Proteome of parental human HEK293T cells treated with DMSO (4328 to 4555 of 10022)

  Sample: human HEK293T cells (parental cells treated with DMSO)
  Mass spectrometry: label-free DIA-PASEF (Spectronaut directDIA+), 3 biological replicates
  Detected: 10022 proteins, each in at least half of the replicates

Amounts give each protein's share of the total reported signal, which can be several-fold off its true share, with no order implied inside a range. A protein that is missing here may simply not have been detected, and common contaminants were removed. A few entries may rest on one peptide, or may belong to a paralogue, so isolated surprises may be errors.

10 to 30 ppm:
Phosphatidylserine lipase ABHD16A (ABHD16A); Arf-GAP with coiled-coil, ANK repeat and PH domain-containing protein 1 (ACAP1); Acetyl-coenzyme A synthetase, cytoplasmic (ACSS2); N(4)-(beta-N-acetylglucosaminyl)-L-asparaginase (AGA); Cytosolic carboxypeptidase 1 (AGTPBP1); DNA oxidative demethylase ALKBH2 (ALKBH2); Nuclear protein AMMECR1 (AMMECR1); Serine/threonine-protein phosphatase 6 regulatory ankyrin repeat subunit C (ANKRD52); Ankyrin repeat domain-containing protein 54 (ANKRD54); MICOS complex subunit MIC27 (APOOL); Serine/threonine-protein kinase A-Raf (ARAF); Brefeldin A-inhibited guanine nucleotide-exchange protein 2 (ARFGEF2); Rho GTPase-activating protein 22 (ARHGAP22); Rho guanine nucleotide exchange factor 7 (ARHGEF7); ADP-ribosylation factor-like protein 15 (ARL15); ADP-ribosylation factor-like protein 6 (ARL6); Armadillo repeat-containing protein 8 (ARMC8); Arrestin domain-containing protein 1 (ARRDC1); ATPase family AAA domain-containing protein 5 (ATAD5); Autophagy-related protein 101 (ATG101); Ataxin-3 (ATXN3); Late secretory pathway protein AVL9 homolog (AVL9); BPTF-associated chromatin complex component 1 (BACC1); Breast cancer anti-estrogen resistance protein 1 (BCAR1).
2-oxoisovalerate dehydrogenase subunit beta, mitochondrial (BCKDHB); B-cell lymphoma/leukemia 10 (BCL10); Breakpoint cluster region protein (BCR); Polycomb complex protein BMI-1 (BMI1); BCL2/adenovirus E1B 19 kDa protein-interacting protein 2 (BNIP2); Peregrin (BRPF1); UPF0489 protein C5orf22 (C5orf22); Guided entry of tail-anchored proteins factor CAMLG (CAMLG); Cytosolic arginine sensor for mTORC1 subunit 1 (CASTOR1); Coiled-coil and C2 domain-containing protein 1B (CC2D1B); Coiled-coil domain-containing protein 85C (CCDC85C); Cyclin-H (CCNH); CD151 antigen (CD151); Membrane cofactor protein (CD46); Serine/threonine-protein kinase MRCK alpha (CDC42BPA); Centromere protein F (CENPF); Centromere protein H (CENPH); Centrosomal protein of 41 kDa (CEP41); Choline dehydrogenase, mitochondrial (CHDH); Rab proteins geranylgeranyltransferase component A 2 (CHML); CCR4-NOT transcription complex subunit 11 (CNOT11); Contactin-associated protein-like 3B (CNTNAP3B/CNTNAP3); Conserved oligomeric Golgi complex subunit 6 (COG6); Cytochrome c oxidase subunit 7A2-like, mitochondrial (COX7A2L).
Carnitine O-palmitoyltransferase 1, liver isoform (CPT1A); CREB-regulated transcription coactivator 2 (CRTC2); Cysteine sulfinic acid decarboxylase (CSAD); CUE domain-containing protein 2 (CUEDC2); DEP domain-containing protein 7 (DEPDC7); Microprocessor complex subunit DGCR8 (DGCR8); Protein diaphanous homolog 3 (DIAPH3); DmX-like protein 1 (DMXL1); DnaJ homolog subfamily B member 12 (DNAJB12); Dolichol-phosphate mannosyltransferase subunit 3 (DPM3); Dystrobrevin alpha (DTNA); tRNA-dihydrouridine(16/17) synthase [NAD(P)(+)]-like (DUS1L); tRNA-dihydrouridine(20) synthase [NAD(P)+]-like (DUS2); Dymeclin (DYM); Cytoplasmic dynein 2 intermediate chain 2 (DYNC2I2); Protein ECT2 (ECT2); Histone-lysine N-methyltransferase EHMT2 (EHMT2); EARP and GARP complex-interacting protein 1 (EIPR1); Elongator complex protein 4 (ELP4); EGF domain-specific O-linked N-acetylglucosamine transferase (EOGT); General transcription and DNA repair factor IIH helicase subunit XPD (ERCC2); Endoplasmic reticulum-Golgi intermediate compartment protein 2 (ERGIC2); 3'-5' exoribonuclease 1 (ERI1); Separin (ESPL1).
Histone-lysine N-methyltransferase EZH2 (EZH2); FAS-associated death domain protein (FADD); FAST kinase domain-containing protein 3, mitochondrial (FASTKD3); FIGNL1-interacting regulator of recombination and mitosis (FIRRM); Peptidyl-prolyl cis-trans isomerase FKBP14 (FKBP14); Fibronectin type-III domain-containing protein 3A (FNDC3A); Protein FRA10AC1 (FRA10AC1); Gigaxonin (GAN); GRIP and coiled-coil domain-containing protein 1 (GCC1); FAD-linked sulfhydryl oxidase ALR (GFER); Ganglioside GM2 activator (GM2A); Glucosamine-6-phosphate deaminase 2 (GNPDA2); G patch domain-containing protein 8 (GPATCH8); G protein-regulated inducer of neurite outgrowth 1 (GPRIN1); Translation factor GUF1, mitochondrial (GUF1); Protein deacetylase HDAC6 (HDAC6); Hepatoma-derived growth factor-related protein 3 (HDGFL3); E3 ubiquitin-protein ligase HECTD3 (HECTD3); E3 ISG15--protein ligase HERC5 (HERC5); Hypoxia-inducible factor 1-alpha inhibitor (HIF1AN); Biotin--protein ligase (HLCS); High mobility group protein 20A (HMG20A); Heat shock 70 kDa protein 12A (HSPA12A); Interferon-related developmental regulator 2 (IFRD2).
Intraflagellar transport protein 81 homolog (IFT81); Interleukin-17 receptor A (IL17RA); Protein IMPACT (IMPACT); Phosphatidylinositol 3,4,5-trisphosphate 5-phosphatase 2 (INPPL1); Integrator complex subunit 5 (INTS5); Integrator complex subunit 8 (INTS8); Interferon regulatory factor 2-binding protein 1 (IRF2BP1); Intersectin-1 (ITSN1); Junction-mediating and -regulatory protein (JMY); BTB/POZ domain-containing protein KCTD5 (KCTD5); Kinesin-like protein KIF15 (KIF15); Kinesin-like protein KIF23 (KIF23); Lethal(3)malignant brain tumor-like protein 2 (L3MBTL2); Serine beta-lactamase-like protein LACTB, mitochondrial (LACTB); Lipoma-preferred partner (LPP); LYR motif-containing protein 4 (LYRM4); Melanoma-associated antigen B2 (MAGEB2); Mitogen-activated protein kinase kinase kinase 20 (MAP3K20); Membrane-bound glycerophospholipid O-acyltransferase 2 (MBOAT2); Germinal-center associated nuclear protein (MCM3AP); Magnesium-dependent phosphatase 1 (MDP1); Homeobox protein Meis1 (MEIS1); Maternal embryonic leucine zipper kinase (MELK); N(6)-adenosine-methyltransferase non-catalytic subunit METTL14 (METTL14).
Mitochondrial fission factor (MFF); [F-actin]-monooxygenase MICAL3 (MICAL3); MICOS complex subunit MIC10 (MICOS10); Mitochondrial ribosome and complex I assembly factor AltMIEF1 (MIEF1); E3 ubiquitin-protein ligase makorin-1 (MKRN1); CDK-activating kinase assembly factor MAT1 (MNAT1); Small ribosomal subunit protein bS18m (MRPS18C); NADH-ubiquinone oxidoreductase chain 1 (MT-ND1); Transcription termination factor 4, mitochondrial (MTERF4); Myb-related protein B (MYBL2); Neural cell adhesion molecule 1 (NCAM1); Nuclear receptor coactivator 6 (NCOA6); Neuronal calcium sensor 1 (NCS1); NADH dehydrogenase [ubiquinone] iron-sulfur protein 6, mitochondrial (NDUFS6); NF-kappa-B inhibitor beta (NFKBIB); NK-tumor recognition protein (NKTR); Histone-lysine N-methyltransferase NSD3 (NSD3); Occludin (OCLN); Oxysterol-binding protein-related protein 1 (OSBPL1A); Oxysterol-binding protein-related protein 2 (OSBPL2); Oxysterol-binding protein-related protein 3 (OSBPL3); Poly(ADP-ribose) glycohydrolase (PARG); Protein PAXX (PAXX); Pre-B-cell leukemia transcription factor 1 (PBX1).
PDZ domain-containing protein 11 (PDZD11); Prefoldin subunit 5 (PFDN5); Glucose 1,6-bisphosphate synthase (PGM2L1); Phagosome assembly factor 1 (PHAF1); Protein O-glucosyltransferase 1 (POGLUT1); DNA polymerase subunit gamma-2 (POLG2); Protein O-mannose kinase (POMK); Ribonuclease P/MRP protein subunit POP5 (POP5); Liprin-beta-1 (PPFIBP1); Protoporphyrinogen oxidase (PPOX); Protein phosphatase 1 regulatory subunit 14C (PPP1R14C); cAMP-dependent protein kinase type II-beta regulatory subunit (PRKAR2B); cGMP-dependent protein kinase 1 (PRKG1); Transmembrane gamma-carboxyglutamic acid protein 1 (PRRG1); Pentatricopeptide repeat-containing protein 1, mitochondrial (PTCD1); Tyrosine-protein phosphatase non-receptor type 13 (PTPN13); tRNA pseudouridine(38/39) synthase (PUS3); Putative uncharacterized protein PYCARD-AS1 (PYCARD-AS1); Glutaminyl-peptide cyclotransferase-like protein (QPCTL); Glutamine and serine-rich protein 1 (QSER1); Ras-related protein Rab-24 (RAB24); Rab GTPase-binding effector protein 1 (RABEP1); DNA repair protein RAD51 homolog 3 (RAD51C); Ras GTPase-activating protein 1 (RASA1).
Ribonucleoprotein PTB-binding 2 (RAVER2); Proto-oncogene c-Rel (REL); DNA-binding protein REPIN1 (REPIN1); MHC class II regulatory factor RFX1 (RFX1); RAD50-interacting protein 1 (RINT1); E3 ubiquitin-protein ligase RNF123 (RNF123); mRNA-capping enzyme (RNGTT); Sterile alpha motif domain-containing protein 1 (SAMD1); Histone deacetylase complex subunit SAP130 (SAP130); Protein sel-1 homolog 1 (SEL1L); Thioredoxin reductase-like selenoprotein T (SELENOT); SHC-transforming protein 1 (SHC1); NAD-dependent protein deacylase sirtuin-5, mitochondrial (SIRT5); Acetyl-coenzyme A transporter 1 (SLC33A1); Solute carrier family 35 member F6 (SLC35F6); Serum response factor-binding protein 1 (SRFBP1); SLIT-ROBO Rho GTPase-activating protein 2 (SRGAP2); STARD3 N-terminal-like protein (STARD3NL); Suppressor of fused homolog (SUFU); STAGA complex 65 subunit gamma (SUPT7L); Histone-lysine N-methyltransferase SUV39H1 (SUV39H1); E3 ubiquitin-protein ligase synoviolin (SYVN1); Transcription initiation factor TFIID subunit 2 (TAF2); Transcription initiation factor TFIID subunit 8 (TAF8).
Transcription initiation factor TFIID subunit 9 (TAF9); Protein TANC1 (TANC1); Serine/threonine-protein kinase TAO1 (TAOK1); TBC1 domain family member 10A (TBC1D10A); F-box-like/WD repeat-containing protein TBL1XR1 (TBL1XR1); Threonine synthase-like 1 (THNSL1); Mitochondrial import inner membrane translocase subunit Tim21 (TIMM21); Transmembrane channel-like protein 7 (TMC7); Transmembrane protein 201 (TMEM201); Transmembrane protein 237 (TMEM237); TATA element modulatory factor (TMF1); Torsin-1B (TOR1B); Trafficking protein particle complex subunit 12 (TRAPPC12); Trafficking protein particle complex subunit 6B (TRAPPC6B); Zinc finger protein RFP (TRIM27); Pseudouridylate synthase TRUB2, mitochondrial (TRUB2); Tetratricopeptide repeat protein 28 (TTC28); tRNA wybutosine-synthesizing protein 3 homolog (TYW3); UbiA prenyltransferase domain-containing protein 1 (UBIAD1); Netrin receptor UNC5B (UNC5B); Up-regulator of cell proliferation (URGCP); Ubiquitin carboxyl-terminal hydrolase 34 (USP34); Intermembrane lipid transfer protein VPS13A (VPS13A); WD repeat and FYVE domain-containing protein 3 (WDFY3).
WD repeat-containing protein 74 (WDR74); WAS/WASL-interacting protein family member 2 (WIPF2); Transcriptional regulator Kaiso (ZBTB33); Zinc finger CCHC domain-containing protein 9 (ZCCHC9); Zinc finger MYM-type protein 2 (ZMYM2); Zinc finger MYM-type protein 3 (ZMYM3); Zinc finger protein OZF (ZNF146); Zinc finger protein 330 (ZNF330); Zinc finger protein 787 (ZNF787); Zinc finger protein 852 (ZNF852); Zinc finger HIT domain-containing protein 3 (ZNHIT3); Protein zyg-11 homolog B (ZYG11B).